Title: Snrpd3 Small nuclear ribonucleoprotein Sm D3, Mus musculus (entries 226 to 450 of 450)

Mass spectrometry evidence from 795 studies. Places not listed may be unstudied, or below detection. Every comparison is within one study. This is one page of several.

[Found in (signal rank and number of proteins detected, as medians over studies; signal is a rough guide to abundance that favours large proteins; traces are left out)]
- Paneth cells [#1200 of 4600 (1 study)]
- motor cortex [#820 of 2100 (1 study)]
- gonadal white adipocytes [#1600 of 7600 (1 study)]
- distal colon [#1400 of 6000 (1 study)]
- reprogrammed hepatocytes [#1100 of 3800 (1 study)]
- liver [#1300 of 4800 (85 studies, middle half 970 to 1900)]
- oocytes [#1100 of 3600 (5 studies, 920 to 1600)]
- brain [#1300 of 5100 (41 studies, middle half 870 to 1900)]
- blood basophils [#1100 of 3700 (1 study)]
- E0771 cells [#1400 of 6000 (1 study)]
- ileum (Mus musculus with Schistosoma mansoni) [#610 of 1100 (1 study)]
- colon absorptive progenitor cells [#760 of 1600 (1 study)]
- saliva [#980 of 2700 (1 study)]
- cortical astrocytes [#650 of 1200 (1 study)]
- fibroblasts [#1500 of 6400 (2 studies, 660 to 2400)]
- ML-1 cells [#1600 of 7000 (1 study)]
- trachea [#680 of 1300 (1 study)]
- intestinal smooth muscle [#590 of 960 (1 study)]
- colon enterocytes [#740 of 1500 (1 study)]
- MPC3 cells [#970 of 2500 (1 study)]
- corpus callosum [#1400 of 5100 (2 studies, 940 to 1800)]
- Paneth cells (Mus musculus with Salmonella enterica) [#1300 of 4600 (1 study)]
- ear dermis [#860 of 2000 (1 study)]
- 8-cell embryo [#1200 of 3900 (2 studies)]
- proximal colon [#1500 of 5900 (1 study)]
- aorta [#1200 of 4000 (4 studies, 940 to 1600)]
- pulmonary artery smooth muscle cells [#920 of 2200 (1 study)]
- Hoxb8-FL cells [#1000 of 2600 (1 study)]
- tear fluid [#640 of 1100 (1 study)]
- intestinal villus [#640 of 1000 (1 study)]
- hepatocytes [#1500 of 5300 (4 studies, 560 to 4600)]
- hippocampus [#1300 of 4100 (39 studies, middle half 960 to 1600)]
- right ventricle [#1400 of 4800 (4 studies, 900 to 1900)]
- skeletal muscle [#1200 of 3600 (9 studies, middle half 960 to 1400)]
- spinal cord neural stem cells [#1500 of 5400 (1 study)]
- induced regulatory T cells [#1300 of 3800 (1 study)]
- back skin dermis [#900 of 1900 (1 study)]
- kidney tubules [#1600 of 6100 (2 studies, 1400 to 1900)]
- colon (Mus musculus with Citrobacter rodentium) [#1400 of 4700 (1 study)]
- left ventricle [#1500 of 4800 (5 studies, 970 to 2000)]
- cortex [#1400 of 4200 (3 studies, 900 to 1700)]
- bone marrow-derived dendritic cells (Mus musculus with Murine coronavirus) [#1100 of 2600 (1 study)]
- cochlea [#770 of 1300 (1 study)]
- soleus muscle [#1500 of 4800 (5 studies, 1400 to 2300)]
- bronchoalveolar lavage fluid [#950 of 1900 (2 studies, 480 to 1400)]
- liver endothelial cells [#1400 of 4100 (1 study)]
- peripheral nerve [#1200 of 2900 (1 study)]
- lung tumor [#1600 of 5000 (2 studies, 920 to 2200)]
- lens [#1200 of 3100 (2 studies)]
- primary hepatocytes [#1600 of 4900 (2 studies, 820 to 2300)]
- lymph node T cells [#1900 of 7000 (1 study)]
- quadriceps muscle [#1500 of 4200 (2 studies, 1200 to 1800)]
- cerebral cortex [#1600 of 4800 (14 studies, middle half 1400 to 1900)]
- late 1-cell embryo [#1700 of 5200 (2 studies, 1500 to 1800)]
- ileum [#920 of 1600 (3 studies, 510 to 1300)]
- cortico-hippocampal neurons [#1400 of 3800 (1 study)]
- hippocampal graft (Homo sapiens with Mus musculus) [#2100 of 7600 (1 study)]
- synovial fluid cells [#1300 of 3100 (1 study)]
- Purkinje cells [#1200 of 2600 (1 study)]
- kidney cortex [#980 of 1700 (1 study)]
- heart [#1500 of 3900 (29 studies, middle half 1000 to 2000)]
- alveolar type 2 cells [#1500 of 3700 (1 study)]
- KP-1 cells [#1500 of 3600 (1 study)]
- metaphase II oocytes [#1000 of 1600 (1 study)]
- striatum [#1800 of 5100 (9 studies, middle half 890 to 2400)]
- nucleus accumbens [#980 of 1500 (3 studies, 640 to 1200)]
- hypothalamus [#1800 of 5000 (8 studies, middle half 1300 to 1900)]
- sublingual gland [#1600 of 3900 (1 study)]
- late 2-cell embryo [#1800 of 5200 (2 studies, 1600 to 2100)]
- full-grown oocytes [#1500 of 3400 (1 study)]
- medial prefrontal cortex [#1300 of 2400 (1 study)]
- forebrain [#1800 of 4700 (2 studies, 680 to 2900)]
- spinal cord [#1500 of 3400 (4 studies, 660 to 2200)]
- podocytes [#1900 of 5500 (2 studies, 770 to 3100)]
- renal proximal tubule cells [#1200 of 2000 (1 study)]
- muscle [#1600 of 3500 (2 studies)]
- heart infarct border zone [#1400 of 2900 (1 study)]
- 1-cell embryo [#1000 of 1500 (1 study)]
- ventral tegmental area [#1500 of 3200 (1 study)]
- MII oocytes [#2000 of 5200 (2 studies, 1800 to 2200)]
- LLC cells [#2000 of 5500 (1 study)]
- lung tumor-derived cells [#1200 of 1800 (1 study)]
- colon epithelium (Mus musculus with Citrobacter rodentium) [#2200 of 6300 (1 study)]
- submandibular gland [#1700 of 3900 (1 study)]
- spinal cord stem cell cultures [#2000 of 4900 (1 study)]
- thalamus [#2000 of 5200 (2 studies, 1000 to 3000)]
- gastrocnemius muscle [#1800 of 4100 (3 studies, 1800 to 2100)]
- KPK cells [#1700 of 3700 (1 study)]
- triceps brachii muscle [#1300 of 2000 (1 study)]
- skin fibroblasts [#2200 of 5400 (1 study)]
- tendon [#1600 of 3000 (2 studies, 880 to 2400)]
- prefrontal cortex [#2300 of 5600 (4 studies, 1200 to 3000)]
- sperm [#2000 of 4200 (3 studies, 1700 to 2300)]
- Th17 cells [#2100 of 4600 (2 studies, 400 to 3900)]
- B16 cells [#2400 of 5600 (1 study)]
- liver sinusoidal endothelial cells [#2700 of 6500 (1 study)]
- cultured hippocampal neurons [#2200 of 4400 (1 study)]
- rectus femoris muscle [#1900 of 2700 (1 study)]
- diaphragm [#3200 of 6100 (1 study)]
- gastric epithelial cells [#3000 of 4400 (1 study)]
- MH22a cells [#3600 of 6300 (1 study)]
- NSC-34 cells [#3600 of 6300 (1 study)]
- B16-F10 cells [#4000 of 7400 (1 study)]
- N9 microglia [#3900 of 6300 (1 study)]
- mini-oocytes [#4000 of 6000 (1 study)]

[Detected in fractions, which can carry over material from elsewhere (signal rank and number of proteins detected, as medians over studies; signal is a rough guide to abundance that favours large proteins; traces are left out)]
- C2C12 cells, nucleus [#36 of 5800 (1 study)]
- pachytene/diplotene/diakinesis spermatocytes, chromatin [#43 of 2000 (1 study)]
- stem cells, chromatin [#93 of 4300 (1 study)]
- small intestinal epithelial cells, membranes [#130 of 6400 (1 study)]
- liver, pericentric heterochromatin [#82 of 2100 (1 study)]
- embryonic stem cells, acid-extracted histones [#80 of 1200 (1 study)]
- Neuro-2a cells, insoluble fraction [#67 of 800 (1 study)]
- mesothelial cells, membranes [#180 of 6000 (1 study)]
- liver, nucleus [#130 of 2800 (1 study)]
- Engelbreth-Holm-Swarm sarcoma, extracellular matrix [#100 of 1600 (1 study)]
- brain, nucleus [#140 of 3100 (1 study)]
- hepatic stellate cells, membranes [#170 of 3900 (1 study)]
- bone marrow neutrophils, neutrophil extracellular traps [#190 of 4600 (1 study)]
- embryonic stem cells, nuclear extract [#170 of 3200 (2 studies, 140 to 200)]
- brain, pericentric heterochromatin [#160 of 2800 (1 study)]
- bone marrow neutrophils, neutrophil extracellular traps (Mus musculus with SFTS virus) [#210 of 4200 (1 study)]
- cortical neurons, membranes [#160 of 1900 (1 study)]
- mesothelial cells, cytosol [#260 of 4200 (1 study)]
- brain microvessels, microvascular fragments [#390 of 9100 (1 study)]
- small intestinal epithelial cells, cytosol [#290 of 4900 (1 study)]
- kidney, nuclear extract [#360 of 7200 (1 study)]
- embryonic stem cells, chromatin [#260 of 3500 (5 studies, 49 to 600)]
- bone marrow, cytoplasm [#380 of 7300 (1 study)]
- bone marrow, membranes [#420 of 8500 (1 study)]
- Neuro-2a cells, soluble fraction [#160 of 1300 (1 study)]
- pluripotent stem cells, chromatin [#350 of 5600 (1 study)]
- embryonic stem cells, nucleus [#330 of 4200 (3 studies, 92 to 800)]
- iKras PDAC cells, RNA-bound proteins (OOPS interface) [#240 of 2200 (1 study)]
- Matrigel, extracellular matrix [#110 of 460 (1 study)]
- cancer-associated fibroblasts, culture medium [#330 of 3400 (1 study)]
- embryonic fibroblasts, culture medium [#270 of 2300 (2 studies, 140 to 410)]
- induced regulatory T cells, cell surface [#280 of 2400 (1 study)]
- dental epithelium, nucleus [#260 of 2000 (1 study)]
- cortical cultures, culture medium (Mus musculus with Human alphaherpesvirus 1) [#310 of 2600 (1 study)]
- gonadal white adipocytes, culture medium [#510 of 6900 (1 study)]
- C2C12 cells, cytoplasm [#520 of 6900 (1 study)]
- hepatic stellate cells, cytosol [#380 of 3100 (1 study)]
- leptotene/zygotene spermatocytes, chromatin [#280 of 1700 (1 study)]
- cortical cultures, culture medium [#350 of 2500 (1 study)]
- cortical neuron soma, soma [#530 of 5800 (1 study)]
- pancreas, extracellular matrix-enriched fraction [#260 of 1200 (1 study)]
- RAW264.7 cells, culture medium [#200 of 680 (1 study)]
- liver, nuclear extract [#650 of 6500 (1 study)]
- embryonic fibroblasts, chromatin gradient fraction 2 [#370 of 1900 (1 study)]
- frontal cortex, synaptosomes [#480 of 3000 (1 study)]
- forebrain excitatory neurons, nucleus [#410 of 2100 (1 study)]
- brain endothelial cells, culture medium [#400 of 2000 (1 study)]
- splenic dendritic cells, plasma membrane [#330 of 1400 (1 study)]
- embryonic fibroblasts, chromatin gradient fraction 4 [#390 of 1900 (1 study)]
- embryonic stem cells, cytosol [#550 of 3300 (1 study)]
- MIN6 cells, culture medium [#320 of 1100 (1 study)]
- pancreas, soluble fraction [#630 of 4000 (1 study)]
- liver, extracellular matrix [#550 of 2800 (1 study)]
- iKras PDAC cells, OOPS organic phase [#580 of 2800 (1 study)]
- GT1-7 cells, mitochondria [#660 of 3400 (1 study)]
- lung, nuclear extract [#970 of 7400 (1 study)]
- cerebral cortex, cytosol [#1100 of 8200 (1 study)]
- E0771 LM2 cells, plasma membrane [#690 of 3300 (1 study)]
- retina outer nuclear layer, outer nuclear layer [#680 of 3200 (1 study)]
- hippocampus, cytosol [#1100 of 7800 (1 study)]
- retina, membranes [#800 of 4200 (1 study)]
- brown adipocytes, mitochondria [#740 of 3200 (1 study)]
- liver, membranes [#780 of 3500 (1 study)]
- neocortex, 80S ribosomes [#640 of 2200 (1 study)]
- J774 macrophages, light membranes [#750 of 3100 (1 study)]
- early differentiated embryonic stem cells, chromatin [#920 of 4200 (1 study)]
- RAW264.7 cells, phagosomes [#780 of 2800 (1 study)]
- tail tendon, soluble fraction [#760 of 2600 (1 study)]
- epiblast stem cells, chromatin [#1100 of 4000 (1 study)]
- liver, cytoplasm [#1800 of 6600 (1 study)]

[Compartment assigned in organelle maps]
- nucleus [liver, RAW264.7 cells]
- nucleus, non-chromatin [E14TG2a cells]

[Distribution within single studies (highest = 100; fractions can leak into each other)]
- blastocyst 100, morula 44, metaphase II oocytes 28, germinal vesicle oocytes 26, down to 2-cell embryo 13
- thymus 100, spleen 88, lung 18
- blastocyst 100, morula 51, 8-cell embryo 42, late 1-cell embryo 30, down to MII oocytes 25
- microglia 100, cultured microglia 53, BV-2 cells 43
- bone marrow 100, spleen 82, brain 42, gonadal adipose tissue 36, down to lung 6
- retina 100, rod photoreceptors 91, cone photoreceptors 44
- fractions of 4T1 cells: large extracellular vesicles 100, 2800 g pellet 93, small extracellular vesicles 68, blebbisomes 38, down to motile vesicles 19

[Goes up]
- trametinib plus nintedanib (3 days) vs untreated, in secreted proteins in concentrated culture supernatant of mouse 9091 pancreatic cancer cells: 1.5× (n=3)
- trametinib plus nintedanib (7 days) vs untreated, in secreted proteins in concentrated culture supernatant of mouse 9091 pancreatic cancer cells: 1.8× (n=3)
- blastocyst vs full-grown oocyte, in blastocysts from C57BL/6J female x PWK/PhJ male mice, cultured in vitro from 8-cell embryos vs full-grown oocytes of C57BL/6J female mice: 7.1× (n=2)
- mTOR inhibitor (2 days) vs normal E4.5, in single pre-implantation mouse embryos: 1.6× (n=5)
- neonatal vs normal-hearing adult, in cochleae of male BALB/c mice vs cochleae of adult male BALB/c mice: 2.6× (n=3)
- unilateral ureteral obstruction vs sham operation, in kidney of adult mice: 1.8× (n=5)
- 30% caloric restriction vs ad libitum feeding, both with vehicle, in kidney of adult male C57Bl6 mice: 1.7× (n=5)
- Apc/Smad4 intestinal cancer cachexia vs wild-type littermates, females, in liver of C57BL/6N-background mice: 1.3× (n=2)
- osmotic stress (sucrose 450 mosm/L, 24 h) vs control medium, both mock transfected, in mouse embryonic fibroblast (MEF) cells: 1.7× (n=5)
- morula vs 8-cell embryo, in mouse oocytes and pre-implantation embryos, zona pellucida removed: quantified only in Morula (n=2)
- valinomycin vs vehicle, in mouse NIH-3T3 fibroblasts: 2× (n=3)
- Ube2h conditional knockout vs wild type, in sorted blood reticulocytes of mice: 2.7× (n=3)
- Ube2h conditional knockout (Vav1-Cre) vs wild type, in sorted blood reticulocytes of mice: 2.3× (n=3)
- Maea conditional knockout (Vav1-Cre) vs wild type, in sorted blood reticulocytes of mice: 3× (n=2)

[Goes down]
- low-quality vs standard-quality feeder layer, medium at 16 h, in conditioned medium of lethally irradiated mouse 3T3-J2 fibroblast feeder cells: 2.5× (n=3)
- Myc knockout vs control, in splenic follicular B cells from mice, sorted and activated in culture with anti-IgM and IL-4 for 24 h: 1.8× (n=3)
- LPS + IL-4 stimulation vs naive, in primary B cells from mouse lymph nodes, activated in culture: 1.5× (n=3)
- LPS and IL-4 (24 h) vs naive, in CD19+ B cells sorted from lymph nodes of adult C57BL/6 mice: 1.6× (n=3)
- anti-CD40 + IL-4 (40 h) vs naive, in B cells purified from lymph nodes of adult C57BL/6 mice: 1.5× (n=3)
- 4 weeks vs 1 week of age, in brain of C57BL/6J mice: 1.7× (n=9)
- 12 weeks high-fat diet vs chow diet, in wild type, in brown adipose tissue of mice: 1.4× (n=4)
- differentiated enterocyte-like state (Wnt inhibition with IWP-2) vs crypt-like state (Wnt stimulation with CHIR99021), in mini-gut organoids grown from mouse Lgr5+ intestinal stem cells in Matrigel: 1.8× (n=3)
- differentiated (Wnt inhibition, IWP-2) vs crypt-like (Wnt stimulation, CHIR99021), in mini-gut organoids grown in Matrigel from mouse Lgr5+ intestinal stem cells: 1.8× (n=3)
- 4 weeks vs 1 week of age, in kidney of C57BL/6J mice: 1.9× (n=10)
- postnatal day 30 vs postnatal day 1, wild type, in whole lenses of postnatal day 30 C57BL/6J mice vs whole lenses of postnatal day 1 C57BL/6J mice: 1.3× (n=3)
- hepatocyte Tsc1 knockout with RagA GTP vs wild type, in livers of adult female mice after 24 h fasting: 1.3× (n=4)
- postnatal day 5 vs day 2, in oocytes isolated from mouse ovaries: 1.8× (n=6)
- activated (CD11a-positive) vs control (CD11a-negative) CD4+ T cells, in P2rx7 knockout mice, in flow-sorted splenic CD4+ T cells from Plasmodium chabaudi-infected mice at day 6 of infection: 1.5× (n=3)

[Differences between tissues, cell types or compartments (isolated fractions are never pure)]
- MoVes vs small EVs, in extracellular vesicles from mouse 4T1 breast cancer cells: 3.2× lower (n=3)
- MoVes vs large EVs, in extracellular vesicles from mouse 4T1 breast cancer cells: 6× lower (n=3)
- brain capillary fraction vs whole brain lysate, in Mus musculus: 2.8× higher (n=4)
- isolated brain endothelial cells vs full brain tissue, in Mus musculus: 3.1× higher (n=4)
- hippocampus vs cerebral cortex, in Mus musculus: 1.5× lower (n=16)
- kidney vs liver, ZT4, in Mus musculus nuclear extract: 1.9× higher (n=3)
- lung vs kidney, in Mus musculus: quantified only in lung (n=3)
- lung vs liver, ZT7, in Mus musculus nuclear extract: 2.2× lower (n=3)
- outer nuclear layer vs photoreceptor segments, in control mice, in Mus musculus: 3.3× higher (n=6)
- TIS vs parental cell lysate, in Mus musculus T-cell blasts: 36× lower (n=3)
- exosomes vs parental cell lysate, in Mus musculus T-cell blasts: 240× lower (n=3)
- TIS vs parental cell lysate, in Mus musculus T-cell blasts: 170× lower (n=3)
- exosomes vs parental cell lysate, in Mus musculus T-cell blasts: 2.6× lower (n=3)